Protein abundance in Escherichia coli K-12 whole-cell lysate grown in LB broth (rows 1–201 of 2012)

Escherichia coli K-12 cells grown in rich Luria-Bertani broth were lysed in urea, and the soluble proteins were digested with trypsin. The digest was measured by data-independent acquisition (SWATH) mass spectrometry on a 90-minute gradient. Proteins were quantified against a spectral library built to cover most annotated E. coli proteins.

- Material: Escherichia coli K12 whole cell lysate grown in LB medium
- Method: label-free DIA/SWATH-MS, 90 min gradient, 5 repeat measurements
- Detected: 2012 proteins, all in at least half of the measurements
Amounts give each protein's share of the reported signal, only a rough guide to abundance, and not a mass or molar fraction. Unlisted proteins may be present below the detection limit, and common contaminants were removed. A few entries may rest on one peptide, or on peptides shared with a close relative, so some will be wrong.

- tufA/tufB – Elongation factor Tu 1 | 39000 ppm
- tnaA – Tryptophanase | 16000 ppm
- icd – Isocitrate dehydrogenase [NADP] | 13000 ppm
- glpK – Glycerol kinase | 12000 ppm
- glyA – Serine hydroxymethyltransferase | 12000 ppm
- sucD – Succinate--CoA ligase [ADP-forming] subunit alpha | 11000 ppm
- acnB – Aconitate hydratase B | 11000 ppm
- ompA – Outer membrane protein A | 11000 ppm
- rplL – Large ribosomal subunit protein bL12 | 10000 ppm
- groEL – Chaperonin GroEL | 10000 ppm
- sucB – Dihydrolipoyllysine-residue succinyltransferase component of 2-oxoglutarate dehydrogenase complex | 10000 ppm
- gapA – Glyceraldehyde-3-phosphate dehydrogenase A | 9700 ppm
- hupA – DNA-binding protein HU-alpha | 9300 ppm
- atpA – ATP synthase subunit alpha | 9100 ppm
- hupB – DNA-binding protein HU-beta | 9100 ppm
- rpsJ – Small ribosomal subunit protein uS10 | 8700 ppm
- kduD – 2-dehydro-3-deoxy-D-gluconate 5-dehydrogenase | 8500 ppm
- gltA – Citrate synthase | 8500 ppm
- rplJ – Large ribosomal subunit protein uL10 | 8400 ppm
- kduI – 4-deoxy-L-threo-5-hexosulose-uronate ketol-isomerase | 8200 ppm
- sucC – Succinate--CoA ligase [ADP-forming] subunit beta | 8100 ppm
- mdh – Malate dehydrogenase | 7500 ppm
- atpD – ATP synthase subunit beta | 7400 ppm
- rplI – Large ribosomal subunit protein bL9 | 7400 ppm
- rplF – Large ribosomal subunit protein uL6 | 7300 ppm
- tsf – Elongation factor Ts | 7300 ppm
- aceA – Isocitrate lyase | 7300 ppm
- rplC – Large ribosomal subunit protein uL3 | 7100 ppm
- rpsE – Small ribosomal subunit protein uS5 | 6900 ppm
- rplB – Large ribosomal subunit protein uL2 | 6800 ppm
- rpsG – Small ribosomal subunit protein uS7 | 6700 ppm
- oppA – Periplasmic oligopeptide-binding protein OppA | 6600 ppm
- aldA – Lactaldehyde dehydrogenase | 6600 ppm
- gadA – Glutamate decarboxylase alpha | 6500 ppm
- rpsD – Small ribosomal subunit protein uS4 | 6500 ppm
- fusA – Elongation factor G | 6300 ppm
- rplQ – Large ribosomal subunit protein bL17 | 6300 ppm
- rplR – Large ribosomal subunit protein uL18 | 6100 ppm
- hns – DNA-binding protein H-NS | 6100 ppm
- dnaK – Chaperone protein DnaK | 6000 ppm
- groES – Co-chaperonin GroES | 5900 ppm
- rbsB – Ribose import binding protein RbsB | 5900 ppm
- fabI – Enoyl-[acyl-carrier-protein] reductase [NADH] FabI | 5900 ppm
- rpsA – Small ribosomal subunit protein bS1 | 5800 ppm
- talB – Transaldolase B | 5700 ppm
- rplA – Large ribosomal subunit protein uL1 | 5700 ppm
- rplK – Large ribosomal subunit protein uL11 | 5500 ppm
- rpsU – Small ribosomal subunit protein bS21 | 5400 ppm
- purA – Adenylosuccinate synthetase | 5300 ppm
- rpsF – Small ribosomal subunit protein bS6 | 5300 ppm
- acpP – Acyl carrier protein | 5300 ppm
- rplO – Large ribosomal subunit protein uL15 | 5000 ppm
- lpdA – Dihydrolipoyl dehydrogenase | 4900 ppm
- sodB – Superoxide dismutase [Fe] | 4900 ppm
- ahpC – Alkyl hydroperoxide reductase C | 4900 ppm
- gatY – D-tagatose-1,6-bisphosphate aldolase subunit GatY | 4800 ppm
- rpsI – Small ribosomal subunit protein uS9 | 4800 ppm
- rpmD – Large ribosomal subunit protein uL30 | 4700 ppm
- rpsB – Small ribosomal subunit protein uS2 | 4700 ppm
- gnd – 6-phosphogluconate dehydrogenase, decarboxylating | 4700 ppm
- rpsH – Small ribosomal subunit protein uS8 | 4700 ppm
- rpsM – Small ribosomal subunit protein uS13 | 4600 ppm
- purH – Bifunctional purine biosynthesis protein PurH | 4600 ppm
- eno – Enolase | 4500 ppm
- rplS – Large ribosomal subunit protein bL19 | 4500 ppm
- rpsC – Small ribosomal subunit protein uS3 | 4400 ppm
- tig – Trigger factor | 4300 ppm
- rplU – Large ribosomal subunit protein bL21 | 4200 ppm
- rpsP – Small ribosomal subunit protein bS16 | 4100 ppm
- dps – DNA protection during starvation protein | 4100 ppm
- rpoA – DNA-directed RNA polymerase subunit alpha | 4100 ppm
- rpsS – Small ribosomal subunit protein uS19 | 4100 ppm
- adk – Adenylate kinase | 4000 ppm
- sdhA – Succinate dehydrogenase flavoprotein subunit | 4000 ppm
- rpsK – Small ribosomal subunit protein uS11 | 3900 ppm
- rpmB – Large ribosomal subunit protein bL28 | 3900 ppm
- sucA – 2-oxoglutarate dehydrogenase E1 component | 3800 ppm
- rplV – Large ribosomal subunit protein uL22 | 3800 ppm
- rplY – Large ribosomal subunit protein bL25 | 3700 ppm
- gcvH – Glycine cleavage system H protein | 3700 ppm
- fabB – 3-oxoacyl-[acyl-carrier-protein] synthase 1 | 3700 ppm
- ridA – 2-iminobutanoate/2-iminopropanoate deaminase | 3600 ppm
- rpsQ – Small ribosomal subunit protein uS17 | 3500 ppm
- rpsO – Small ribosomal subunit protein uS15 | 3500 ppm
- fabG – 3-oxoacyl-[acyl-carrier-protein] reductase FabG | 3500 ppm
- rplD – Large ribosomal subunit protein uL4 | 3500 ppm
- sdhB – Succinate dehydrogenase iron-sulfur subunit | 3400 ppm
- cspC – Cold shock-like protein CspC | 3400 ppm
- ihfA – Integration host factor subunit alpha | 3300 ppm
- tpx – Thiol peroxidase | 3300 ppm
- cysK – Cysteine synthase A | 3100 ppm
- ndk – Nucleoside diphosphate kinase | 3100 ppm
- dapD – 2,3,4,5-tetrahydropyridine-2,6-dicarboxylate N-succinyltransferase | 3100 ppm
- rplX – Large ribosomal subunit protein uL24 | 3000 ppm
- purT – Formate-dependent phosphoribosylglycinamide formyltransferase | 2900 ppm
- crp – DNA-binding transcriptional dual regulator CRP | 2800 ppm
- rplE – Large ribosomal subunit protein uL5 | 2800 ppm
- grcA – Autonomous glycyl radical cofactor | 2800 ppm
- rpsL – Small ribosomal subunit protein uS12 | 2800 ppm
- skp – Chaperone protein Skp | 2800 ppm
- aceE – Pyruvate dehydrogenase E1 component | 2700 ppm
- rplT – Large ribosomal subunit protein bL20 | 2700 ppm
- eda – KHG/KDPG aldolase | 2700 ppm
- ppa – Inorganic pyrophosphatase | 2700 ppm
- gntR – HTH-type transcriptional regulator GntR | 2600 ppm
- gcvT – Aminomethyltransferase | 2600 ppm
- gpmA – 2,3-bisphosphoglycerate-dependent phosphoglycerate mutase | 2500 ppm
- pflB – Formate acetyltransferase 1 | 2500 ppm
- tktA – Transketolase 1 | 2500 ppm
- mglB – D-galactose/methyl-galactoside binding periplasmic protein MglB | 2500 ppm
- rpmC – Large ribosomal subunit protein uL29 | 2300 ppm
- rpoB – DNA-directed RNA polymerase subunit beta | 2200 ppm
- gcvP – Glycine dehydrogenase (decarboxylating) | 2200 ppm
- aspC – Aspartate aminotransferase | 2100 ppm
- rplM – Large ribosomal subunit protein uL13 | 2000 ppm
- rpsT – Small ribosomal subunit protein bS20 | 2000 ppm
- minD – Septum site-determining protein MinD | 2000 ppm
- aceB – Malate synthase A | 2000 ppm
- kdgK – 2-dehydro-3-deoxygluconokinase | 2000 ppm
- cspE – Cold shock-like protein CspE | 1900 ppm
- fbaA – Fructose-bisphosphate aldolase class 2 | 1900 ppm
- arcA – Aerobic respiration control protein ArcA | 1900 ppm
- grpE – Protein GrpE | 1800 ppm
- pckA – Phosphoenolpyruvate carboxykinase (ATP) | 1800 ppm
- crr – PTS system glucose-specific EIIA component | 1800 ppm
- rpoC – DNA-directed RNA polymerase subunit beta' | 1800 ppm
- asnS – Asparagine--tRNA ligase | 1700 ppm
- pykA – Pyruvate kinase II | 1700 ppm
- pykF – Pyruvate kinase I | 1700 ppm
- osmY – Osmotically-inducible protein Y | 1700 ppm
- rplN – Large ribosomal subunit protein uL14 | 1600 ppm
- pepD – Cytosol non-specific dipeptidase | 1600 ppm
- purD – Phosphoribosylamine--glycine ligase | 1600 ppm
- gadB – Glutamate decarboxylase beta | 1600 ppm
- iscS – Cysteine desulfurase IscS | 1500 ppm
- sthA – Soluble pyridine nucleotide transhydrogenase | 1500 ppm
- trxA – Thioredoxin 1 | 1500 ppm
- slyB – Outer membrane lipoprotein SlyB | 1500 ppm
- clpB – Chaperone protein ClpB | 1500 ppm
- secB – Protein-export protein SecB | 1500 ppm
- fabA – 3-hydroxydecanoyl-[acyl-carrier-protein] dehydratase | 1500 ppm
- fkpA – FKBP-type peptidyl-prolyl cis-trans isomerase FkpA | 1500 ppm
- purC – Phosphoribosylaminoimidazole-succinocarboxamide synthase | 1400 ppm
- rplP – Large ribosomal subunit protein uL16 | 1400 ppm
- rpmG – Large ribosomal subunit protein bL33 | 1400 ppm
- uspA – Universal stress protein A | 1400 ppm
- rpsR – Small ribosomal subunit protein bS18 | 1400 ppm
- guaA – GMP synthase [glutamine-hydrolyzing] | 1300 ppm
- maoP – Macrodomain Ori protein | 1300 ppm
- aceF – Dihydrolipoyllysine-residue acetyltransferase component of pyruvate dehydrogenase complex | 1300 ppm
- pepN – Aminopeptidase N | 1300 ppm
- infB – Translation initiation factor IF-2 | 1300 ppm
- lrp – Leucine-responsive regulatory protein | 1300 ppm
- upp – Uracil phosphoribosyltransferase | 1200 ppm
- purM – Phosphoribosylformylglycinamidine cyclo-ligase | 1200 ppm
- maeB – NADP-dependent malic enzyme | 1200 ppm
- fumA – Fumarate hydratase class I, aerobic | 1200 ppm
- deoD – Purine nucleoside phosphorylase DeoD-type | 1200 ppm
- aspA – Aspartate ammonia-lyase | 1200 ppm
- katG – Catalase-peroxidase | 1200 ppm
- kdsA – 2-dehydro-3-deoxyphosphooctonate aldolase | 1200 ppm
- alaS – Alanine--tRNA ligase | 1200 ppm
- fbaB – Fructose-bisphosphate aldolase class 1 | 1200 ppm
- pheT – Phenylalanine--tRNA ligase beta subunit | 1200 ppm
- glpD – Aerobic glycerol-3-phosphate dehydrogenase | 1100 ppm
- pnp – Polyribonucleotide nucleotidyltransferase | 1100 ppm
- yaiI – UPF0178 protein YaiI | 1100 ppm
- sbcC – Nuclease SbcCD subunit C | 1100 ppm
- cydA – Cytochrome bd-I ubiquinol oxidase subunit 1 | 1100 ppm
- grxD – Glutaredoxin 4 | 1100 ppm
- atpF – ATP synthase subunit b | 1100 ppm
- gmhA – Phosphoheptose isomerase | 1100 ppm
- rbsK – Ribokinase | 1100 ppm
- osmE – Osmotically-inducible putative lipoprotein OsmE | 1100 ppm
- rbsA – Ribose import ATP-binding protein RbsA | 1100 ppm
- mukF – Chromosome partition protein MukF | 1100 ppm
- atpG – ATP synthase gamma chain | 1100 ppm
- mreB – Cell shape-determining protein MreB | 1000 ppm
- frr – Ribosome-recycling factor | 1000 ppm
- oppF – Oligopeptide transport ATP-binding protein OppF | 1000 ppm
- aspS – Aspartate--tRNA ligase | 1000 ppm
- fabF – 3-oxoacyl-[acyl-carrier-protein] synthase 2 | 980 ppm
- purL – Phosphoribosylformylglycinamidine synthase | 980 ppm
- ydgH – Protein YdgH | 970 ppm
- deoB – Phosphopentomutase | 970 ppm
- guaB – Inosine-5'-monophosphate dehydrogenase | 970 ppm
- yajC – Sec translocon accessory complex subunit YajC | 970 ppm
- glyS – Glycine--tRNA ligase beta subunit | 970 ppm
- pgk – Phosphoglycerate kinase | 970 ppm
- glnA – Glutamine synthetase | 970 ppm
- rbsD – D-ribose pyranase | 960 ppm
- ettA – Energy-dependent translational throttle protein EttA | 960 ppm
- stpA – DNA-binding protein StpA | 950 ppm
- thrS – Threonine--tRNA ligase | 950 ppm
- atpH – ATP synthase subunit delta | 950 ppm
- asd – Aspartate-semialdehyde dehydrogenase | 940 ppm
- lysU – Lysine--tRNA ligase, heat inducible | 940 ppm
- rpmH – Large ribosomal subunit protein bL34 | 930 ppm
- prs – Ribose-phosphate pyrophosphokinase | 930 ppm
- folE – GTP cyclohydrolase 1 | 920 ppm
- uspF – Universal stress protein F | 920 ppm

Elongation factor Tu leads the list. Many ribosomal proteins also rank high, along with chaperones such as GroEL, GroES and DnaK, the nucleoid proteins HU and H-NS, and enzymes of the citric acid cycle. Tryptophanase and isocitrate lyase both rank high, which fits cells that have used up the sugars in LB and are feeding on amino acids, as happens as cultures approach stationary phase. Values are each protein's share of the total quantified signal, not absolute amounts. The five replicates are repeat measurements of a single digest, not independent cultures.